**Equus caballus TSNAX (Translin-associated protein X) [A0A9L0TPT2]**

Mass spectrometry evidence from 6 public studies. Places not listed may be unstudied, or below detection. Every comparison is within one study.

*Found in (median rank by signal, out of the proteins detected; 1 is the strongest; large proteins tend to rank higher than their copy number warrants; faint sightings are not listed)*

* articular cartilage; #940 of 3000 (1 study)
* myofibroblasts; #1100 of 3200 (1 study)
* right atrium; #1400 of 3900 (2 studies, 1300 to 1400)
* right ventricle; #1700 of 4600 (1 study)
* left atrium; #1400 of 3100 (3 studies, 1000 to 1600)
* superficial digital flexor tendon; #1900 of 4600 (1 study)
* left ventricle; #1900 of 3600 (2 studies, 1700 to 2000)
* common digital extensor tendon; #2100 of 3800 (1 study)
* deep digital flexor tendon; #2400 of 3900 (1 study)